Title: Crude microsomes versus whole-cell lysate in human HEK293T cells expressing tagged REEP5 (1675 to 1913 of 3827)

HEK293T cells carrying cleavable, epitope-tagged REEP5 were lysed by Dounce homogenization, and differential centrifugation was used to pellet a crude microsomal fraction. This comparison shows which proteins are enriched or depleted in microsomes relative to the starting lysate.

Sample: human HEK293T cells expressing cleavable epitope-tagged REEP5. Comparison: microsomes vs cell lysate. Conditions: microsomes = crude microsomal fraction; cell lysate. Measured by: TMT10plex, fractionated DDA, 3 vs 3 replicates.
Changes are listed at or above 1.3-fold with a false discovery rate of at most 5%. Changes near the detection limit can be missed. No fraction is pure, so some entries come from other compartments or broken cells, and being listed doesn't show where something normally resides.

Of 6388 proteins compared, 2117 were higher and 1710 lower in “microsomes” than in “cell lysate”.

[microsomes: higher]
E3 ubiquitin-protein ligase RNF19A (RNF19A): 2.3x, 3/3 agree; Sphingosine-1-phosphate phosphatase 1 (SGPP1): 2.3x, 3/3 agree; Integrin beta-5 (ITGB5): 2.3x, 3/3 agree; Nucleolar and spindle-associated protein 1 (NUSAP1): 2.3x, 3/3 agree; Very-long-chain (3R)-3-hydroxyacyl-CoA dehydratase 2 (HACD2): 2.3x, 3/3 agree; Zinc finger protein 286A (ZNF286A): 2.3x, 3/3 agree; Selenoprotein S (SELENOS): 2.3x, 3/3 agree; Ragulator complex protein LAMTOR2 (LAMTOR2): 2.3x, 3/3 agree; Glucosidase 2 subunit beta (PRKCSH): 2.3x, 3/3 agree; SNF-related serine/threonine-protein kinase (SNRK): 2.3x, 3/3 agree; Protein O-mannosyl-transferase TMTC3 (TMTC3): 2.3x, 3/3 agree; Disintegrin and metalloproteinase domain-containing protein 10 (ADAM10): 2.3x, 3/3 agree; Protein C-mannosyl-transferase DPY19L3 (DPY19L3): 2.3x, 3/3 agree; DBF4-type zinc finger-containing protein 2 (ZDBF2): 2.3x, 3/3 agree; 28S rRNA (uridine-N(3))-methyltransferase (SPOUT1): 2.3x, 3/3 agree; Plasmanylethanolamine desaturase 1 (PEDS1): 2.3x, 3/3 agree; Estradiol 17-beta-dehydrogenase 11 (HSD17B11): 2.3x, 3/3 agree; Nestin (NES): 2.3x, 3/3 agree; Calmin (CLMN): 2.3x, 3/3 agree; Chromatin target of PRMT1 protein (CHTOP): 2.3x, 3/3 agree; DnaJ homolog subfamily C member 3 (DNAJC3): 2.3x, 3/3 agree; Protein O-glucosyltransferase 3 (POGLUT3): 2.3x, 3/3 agree; Coiled-coil domain-containing protein 134 (CCDC134): 2.3x, 3/3 agree; Beta-secretase 1 (BACE1): 2.3x, 3/3 agree; Fibrillin-1 (FBN1): 2.3x, 3/3 agree; Ras-related protein Rab-9A (RAB9A): 2.3x, 3/3 agree.
Integrin beta-1 (ITGB1): 2.3x, 3/3 agree; Long-chain fatty acid transport protein 4 (SLC27A4): 2.3x, 3/3 agree; Pre-mRNA-processing factor 17 (CDC40): 2.3x, 3/3 agree; Charged multivesicular body protein 6 (CHMP6): 2.3x, 3/3 agree; Ferritin light chain (FTL): 2.3x, 3/3 agree; Glycoprotein endo-alpha-1,2-mannosidase (MANEA): 2.3x, 3/3 agree; Transcriptional regulator protein Pur-beta (PURB): 2.3x, 3/3 agree; Ras-related protein Rab-27A (RAB27A): 2.3x, 3/3 agree; Calcium load-activated calcium channel (TMCO1): 2.3x, 3/3 agree; Plasma membrane ascorbate-dependent reductase CYBRD1 (CYBRD1): 2.3x, 3/3 agree; Zinc finger protein 267 (ZNF267): 2.3x, 3/3 agree; Renin receptor (ATP6AP2): 2.3x, 3/3 agree; Sterol O-acyltransferase 1 (SOAT1): 2.3x, 3/3 agree; Bridge-like lipid transfer protein family member 2 (BLTP2): 2.3x, 3/3 agree; LINE-1 retrotransposable element ORF1 protein (L1RE1): 2.3x, 3/3 agree; Prolyl 3-hydroxylase 1 (P3H1): 2.3x, 3/3 agree; 1-acyl-sn-glycerol-3-phosphate acyltransferase gamma (AGPAT3): 2.3x, 3/3 agree; Oxysterol-binding protein-related protein 8 (OSBPL8): 2.3x, 3/3 agree; Ras-related protein Rab-39B (RAB39B): 2.3x, 3/3 agree; 3-hydroxy-3-methylglutaryl-coenzyme A reductase (HMGCR): 2.3x, 3/3 agree; Transmembrane protein 43 (TMEM43): 2.3x, 3/3 agree; Neurotrophin receptor-interacting factor homolog (ZNF274): 2.3x, 3/3 agree; Thyroid hormone receptor-associated protein 3 (THRAP3): 2.3x, 3/3 agree; Reticulocalbin-1 (RCN1): 2.3x, 3/3 agree; Pecanex-like protein 1 (PCNX1): 2.2x, 3/3 agree; Vezatin (VEZT): 2.2x, 3/3 agree.
EF-hand calcium-binding domain-containing protein 4B (CRACR2A): 2.2x, 3/3 agree; BOS complex subunit NOMO1 (NOMO1): 2.2x, 3/3 agree; ER degradation-enhancing alpha-mannosidase-like protein 3 (EDEM3): 2.2x, 3/3 agree; DnaJ homolog subfamily C member 18 (DNAJC18): 2.2x, 3/3 agree; Podocalyxin (PODXL): 2.2x, 3/3 agree; Tetraspanin-3 (TSPAN3): 2.2x, 3/3 agree; ELAV-like protein 2 (ELAVL2): 2.2x, 3/3 agree; Ribitol 5-phosphate transferase FKRP (FKRP): 2.2x, 3/3 agree; Protein C1orf43 (C1orf43): 2.2x, 3/3 agree; Chitobiosyldiphosphodolichol beta-mannosyltransferase (ALG1): 2.2x, 3/3 agree; Heparan-sulfate 6-O-sulfotransferase 2 (HS6ST2): 2.2x, 3/3 agree; Protein KRI1 homolog (KRI1): 2.2x, 3/3 agree; Cerebellar degeneration-related protein 2 (CDR2): 2.2x, 3/3 agree; Protocadherin Fat 1 (FAT1): 2.2x, 3/3 agree; Cystatin-C (CST3): 2.2x, 3/3 agree; Ras-related protein Rab-3D (RAB3D): 2.2x, 3/3 agree; Glucose-6-phosphate exchanger SLC37A4 (SLC37A4): 2.2x, 3/3 agree; Ultra-long-chain fatty acid omega-hydroxylase (CYP4F22): 2.2x, 3/3 agree; Phosphatidylserine synthase 2 (PTDSS2): 2.2x, 3/3 agree; Phospholipase ABHD3 (ABHD3): 2.2x, 3/3 agree; Phosphatidylserine synthase 1 (PTDSS1): 2.2x, 3/3 agree; H(+)/Cl(-) exchange transporter 7 (CLCN7): 2.2x, 3/3 agree; Histone-lysine N-methyltransferase NSD2 (NSD2): 2.2x, 3/3 agree; Rab-like protein 3 (RABL3): 2.2x, 3/3 agree; Protein YIPF6 (YIPF6): 2.2x, 3/3 agree; Pre-mRNA-splicing factor ISY1 homolog (ISY1): 2.2x, 3/3 agree.
Low-density lipoprotein receptor-related protein 6 (LRP6): 2.2x, 3/3 agree; Vesicle-trafficking protein SEC22a (SEC22A): 2.2x, 3/3 agree; Type 1 phosphatidylinositol 4,5-bisphosphate 4-phosphatase (PIP4P1): 2.2x, 3/3 agree; Junctophilin-1 (JPH1): 2.2x, 3/3 agree; Peptidyl-prolyl cis-trans isomerase FKBP7 (FKBP7): 2.2x, 3/3 agree; Choline/ethanolamine transporter FLVCR1 (FLVCR1): 2.2x, 3/3 agree; Basal cell adhesion molecule (BCAM): 2.2x, 3/3 agree; NEDD4 family-interacting protein 2 (NDFIP2): 2.2x, 3/3 agree; Proton-activated chloride channel (PACC1): 2.2x, 3/3 agree; Ubiquitin-conjugating enzyme E2 J1 (UBE2J1): 2.2x, 3/3 agree; Sodium-dependent phosphate transporter 2 (SLC20A2): 2.2x, 3/3 agree; Desmocollin-2 (DSC2): 2.2x, 3/3 agree; E3 ubiquitin-protein ligase TRIM4 (TRIM4): 2.2x, 3/3 agree; SUN domain-containing ossification factor (SUCO): 2.2x, 3/3 agree; Tumor protein p53-inducible protein 11 (TP53I11): 2.2x, 3/3 agree; Syntaxin-16 (STX16): 2.2x, 3/3 agree; Solute carrier family 38 member 10 (SLC38A10): 2.2x, 3/3 agree; Metal cation symporter ZIP14 (SLC39A14): 2.2x, 3/3 agree; Retinol dehydrogenase 10 (RDH10): 2.2x, 3/3 agree; Neuropilin and tolloid-like protein 2 (NETO2): 2.2x, 3/3 agree; Thioredoxin-related transmembrane protein 2 (TMX2): 2.2x, 3/3 agree; Receptor-type tyrosine-protein phosphatase U (PTPRU): 2.2x, 3/3 agree; Testis-specific Y-encoded-like protein 1 (TSPYL1): 2.2x, 3/3 agree; Protein phosphatase Slingshot homolog 1 (SSH1): 2.2x, 3/3 agree; Protein CMSS1 (CMSS1): 2.2x, 3/3 agree; La-related protein 4 (LARP4): 2.2x, 3/3 agree.
Transforming growth factor beta-1 proprotein (TGFB1): 2.2x, 3/3 agree; Probable helicase with zinc finger domain (HELZ): 2.2x, 3/3 agree; Peptidyl-prolyl cis-trans isomerase FKBP14 (FKBP14): 2.2x, 3/3 agree; HLA class I histocompatibility antigen, C alpha chain (HLA-C): 2.2x, 3/3 agree; GTPase HRas (HRAS): 2.2x, 3/3 agree; Protein YIF1B (YIF1B): 2.2x, 3/3 agree; Dolichyl-diphosphooligosaccharide--protein glycosyltransferase subunit STT3A (STT3A): 2.2x, 3/3 agree; HLA class I histocompatibility antigen, alpha chain E (HLA-E): 2.2x, 3/3 agree; S-adenosyl-L-methionine-dependent tRNA 4-demethylwyosine synthase TYW1 (TYW1): 2.2x, 3/3 agree; Polypeptide N-acetylgalactosaminyltransferase 10 (GALNT10): 2.2x, 3/3 agree; Laminin subunit beta-1 (LAMB1): 2.2x, 3/3 agree; Neudesin (NENF): 2.2x, 3/3 agree; Alpha-(1,3)-fucosyltransferase 4 (FUT4): 2.2x, 3/3 agree; Zinc finger protein 593 (ZNF593): 2.2x, 3/3 agree; Serine/arginine-rich splicing factor 7 (SRSF7): 2.2x, 3/3 agree; E3 ubiquitin-protein ligase MYCBP2 (MYCBP2): 2.2x, 3/3 agree.

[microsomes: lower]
Carnitine O-acetyltransferase (CRAT): 1.6x, 3/3 agree; Zinc finger protein 318 (ZNF318): 1.6x, 3/3 agree; Nipped-B-like protein (NIPBL): 1.6x, 3/3 agree; Rho GTPase-activating protein 10 (ARHGAP10): 1.6x, 3/3 agree; tRNA-splicing endonuclease subunit Sen54 (TSEN54): 1.6x, 3/3 agree; Pyridoxal-dependent decarboxylase domain-containing protein 1 (PDXDC1): 1.6x, 3/3 agree; CTTNBP2 N-terminal-like protein (CTTNBP2NL): 1.6x, 3/3 agree; Retinol-binding protein 1 (RBP1): 1.6x, 3/3 agree; Protein TFG (TFG): 1.6x, 3/3 agree; Ubiquitin-conjugating enzyme E2 E2 (UBE2E2): 1.6x, 3/3 agree; Translation initiation factor IF-2, mitochondrial (MTIF2): 1.6x, 3/3 agree.
Proliferating cell nuclear antigen (PCNA): 1.6x, 3/3 agree; 14-3-3 protein epsilon (YWHAE): 1.6x, 3/3 agree; Inositol hexakisphosphate and diphosphoinositol-pentakisphosphate kinase 2 (PPIP5K2): 1.6x, 3/3 agree; Origin recognition complex subunit 4 (ORC4): 1.6x, 3/3 agree; Bifunctional 3'-phosphoadenosine 5'-phosphosulfate synthase 1 (PAPSS1): 1.6x, 3/3 agree; Diphosphoinositol polyphosphate phosphohydrolase 3-beta (NUDT11): 1.6x, 3/3 agree; DNA helicase MCM9 (MCM9): 1.6x, 3/3 agree; Rho-associated protein kinase 2 (ROCK2): 1.6x, 3/3 agree; Beta-parvin (PARVB): 1.6x, 3/3 agree; 2-(3-amino-3-carboxypropyl)histidine synthase subunit 2 (DPH2): 1.6x, 3/3 agree; TIMELESS-interacting protein (TIPIN): 1.6x, 3/3 agree.
Acetyl-coenzyme A synthetase, cytoplasmic (ACSS2): 1.6x, 3/3 agree; Colorectal mutant cancer protein (MCC): 1.6x, 3/3 agree; Apoptosis-stimulating of p53 protein 1 (PPP1R13B): 1.6x, 3/3 agree; Autophagy protein 5 (ATG5): 1.6x, 3/3 agree; Focal adhesion kinase 1 (PTK2): 1.6x, 3/3 agree; Rho guanine nucleotide exchange factor 10 (ARHGEF10): 1.6x, 3/3 agree; SUMO-activating enzyme subunit 1 (SAE1): 1.6x, 3/3 agree; CXXC-type zinc finger protein 1 (CXXC1): 1.6x, 3/3 agree; F-box only protein 9 (FBXO9): 1.6x, 3/3 agree; AN1-type zinc finger protein 6 (ZFAND6): 1.6x, 3/3 agree; Peptidyl-prolyl cis-trans isomerase-like 4 (PPIL4): 1.6x, 3/3 agree.
Transcription elongation factor SPT6 (SUPT6H): 1.6x, 3/3 agree; SAC3 domain-containing protein 1 (SAC3D1): 1.6x, 3/3 agree; DENN domain-containing protein 4C (DENND4C): 1.6x, 3/3 agree; COP9 signalosome complex subunit 7b (COPS7B): 1.6x, 3/3 agree; Alanyl-tRNA editing protein Aarsd1 (AARSD1): 1.6x, 3/3 agree; Ubiquitin carboxyl-terminal hydrolase isozyme L3 (UCHL3): 1.6x, 3/3 agree; UBX domain-containing protein 2B (UBXN2B): 1.5x, 3/3 agree; E3 ubiquitin-protein ligase TRIM21 (TRIM21): 1.5x, 3/3 agree; Calcium/calmodulin-dependent protein kinase type IV (CAMK4): 1.5x, 3/3 agree; Protein TMED8 (TMED8): 1.5x, 3/3 agree; Dynein axonemal assembly factor 5 (DNAAF5): 1.5x, 3/3 agree.
Filamin-A (FLNA): 1.5x, 3/3 agree; Zinc finger MYM-type protein 2 (ZMYM2): 1.5x, 3/3 agree; Protein diaphanous homolog 1 (DIAPH1): 1.5x, 3/3 agree; DNA replication complex GINS protein SLD5 (GINS4): 1.5x, 3/3 agree; Craniofacial development protein 1 (CFDP1): 1.5x, 3/3 agree; COP9 signalosome complex subunit 3 (COPS3): 1.5x, 3/3 agree; Probable tRNA(His) guanylyltransferase (THG1L): 1.5x, 3/3 agree; Serine--tRNA ligase, cytoplasmic (SARS1): 1.5x, 3/3 agree; GTP-binding protein 10 (GTPBP10): 1.5x, 3/3 agree; Arylamine N-acetyltransferase 1 (NAT1): 1.5x, 3/3 agree; TSC22 domain family protein 4 (TSC22D4): 1.5x, 3/3 agree.
Mesoderm induction early response protein 1 (MIER1): 1.5x, 3/3 agree; Creatine kinase B-type (CKB): 1.5x, 3/3 agree; Putative RNA-binding protein Luc7-like 2 (LUC7L2): 1.5x, 3/3 agree; Zinc finger MYM-type protein 4 (ZMYM4): 1.5x, 3/3 agree; WW domain-containing adapter protein with coiled-coil (WAC): 1.5x, 3/3 agree; TSC22 domain family protein 2 (TSC22D2): 1.5x, 3/3 agree; Myocyte-specific enhancer factor 2C (MEF2C): 1.5x, 3/3 agree; Gamma-glutamylcyclotransferase (GGCT): 1.5x, 3/3 agree; Serine/threonine-protein kinase WNK3 (WNK3): 1.5x, 3/3 agree; Methylthioribose-1-phosphate isomerase (MRI1): 1.5x, 3/3 agree; Transcription elongation regulator 1 (TCERG1): 1.5x, 3/3 agree.
Prolyl endopeptidase-like (PREPL): 1.5x, 3/3 agree; GPALPP motifs-containing protein 1 (GPALPP1): 1.5x, 3/3 agree; Heat shock factor protein 2 (HSF2): 1.5x, 3/3 agree; AT-rich interactive domain-containing protein 3A (ARID3A): 1.5x, 3/3 agree; Myosin-9 (MYH9): 1.5x, 3/3 agree; Large ribosomal subunit protein uL18m (MRPL18): 1.5x, 3/3 agree; Eukaryotic translation initiation factor 4 gamma 2 (EIF4G2): 1.5x, 3/3 agree; Mitochondrial inner membrane m-AAA protease component AFG3L2 (AFG3L2): 1.5x, 3/3 agree; FIGNL1-interacting regulator of recombination and mitosis (FIRRM): 1.5x, 3/3 agree; ADP-ribosylation factor GTPase-activating protein 2 (ARFGAP2): 1.5x, 3/3 agree; Galactose mutarotase (GALM): 1.5x, 3/3 agree.
Bisphosphoglycerate mutase (BPGM): 1.5x, 3/3 agree; Protein DDI1 homolog 2 (DDI2): 1.5x, 3/3 agree; Mitogen-activated protein kinase kinase kinase 2 (MAP3K2): 1.5x, 3/3 agree; Zinc finger protein 428 (ZNF428): 1.5x, 3/3 agree; Exosome complex exonuclease RRP44 (DIS3): 1.5x, 3/3 agree; Epidermal growth factor receptor substrate 15-like 1 (EPS15L1): 1.5x, 3/3 agree; Serine/threonine-protein phosphatase 6 regulatory subunit 1 (PPP6R1): 1.5x, 3/3 agree; Phosphatidylinositol 3-kinase catalytic subunit type 3 (PIK3C3): 1.5x, 3/3 agree; Segment polarity protein dishevelled homolog DVL-1 (DVL1): 1.5x, 3/3 agree; Nuclear factor NF-kappa-B p105 subunit (NFKB1): 1.5x, 3/3 agree; Transmembrane protein 160 (TMEM160): 1.5x, 3/3 agree.
Centrosomal protein of 170 kDa protein B (CEP170B): 1.5x, 3/3 agree; Peroxiredoxin-5, mitochondrial (PRDX5): 1.5x, 3/3 agree; Segment polarity protein dishevelled homolog DVL-2 (DVL2): 1.5x, 3/3 agree; tRNA (guanine(37)-N(1))-methyltransferase (TRMT5): 1.5x, 3/3 agree; RNA-binding protein 26 (RBM26): 1.5x, 3/3 agree; Phosphatidylinositol 3,4,5-trisphosphate 3-phosphatase and dual-specificity protein phosphatase PTEN (PTEN): 1.5x, 3/3 agree; Zinc finger CCCH domain-containing protein 13 (ZC3H13): 1.5x, 3/3 agree; YLP motif-containing protein 1 (YLPM1): 1.5x, 3/3 agree; Pre-mRNA-processing factor 39 (PRPF39): 1.5x, 3/3 agree; 1-phosphatidylinositol 4,5-bisphosphate phosphodiesterase gamma-1 (PLCG1): 1.5x, 3/3 agree; Mitogen-activated protein kinase kinase kinase 7 (MAP3K7): 1.5x, 3/3 agree.
Ubiquitin carboxyl-terminal hydrolase 34 (USP34): 1.5x, 3/3 agree; Retinoblastoma-like protein 2 (RBL2): 1.5x, 3/3 agree; Glutathione S-transferase C-terminal domain-containing protein (GSTCD): 1.5x, 3/3 agree; Breast cancer anti-estrogen resistance protein 1 (BCAR1): 1.5x, 3/3 agree; HCLS1-associated protein X-1 (HAX1): 1.5x, 3/3 agree; N-alpha-acetyltransferase 30 (NAA30): 1.5x, 3/3 agree; NmrA-like family domain-containing protein 1 (NMRAL1): 1.5x, 3/3 agree; Asparagine synthetase [glutamine-hydrolyzing] (ASNS): 1.5x, 3/3 agree; Zinc fingers and homeoboxes protein 2 (ZHX2): 1.5x, 3/3 agree; Small ribosomal subunit protein mS39 (PTCD3): 1.5x, 3/3 agree; Dehydrogenase/reductase SDR family member 6 (BDH2): 1.5x, 3/3 agree.
Transcriptional regulator ATRX (ATRX): 1.5x, 3/3 agree; DNA replication licensing factor MCM2 (MCM2): 1.5x, 3/3 agree; StAR-related lipid transfer protein 7, mitochondrial (STARD7): 1.5x, 3/3 agree; Histone deacetylase 7 (HDAC7): 1.5x, 3/3 agree; RWD domain-containing protein 4 (RWDD4): 1.5x, 3/3 agree; Regulation of nuclear pre-mRNA domain-containing protein 2 (RPRD2): 1.5x, 3/3 agree; Pre-mRNA-splicing factor 38B (PRPF38B): 1.5x, 3/3 agree; Galactokinase (GALK1): 1.5x, 3/3 agree; Oxaloacetate tautomerase FAHD1, mitochondrial (FAHD1): 1.5x, 3/3 agree.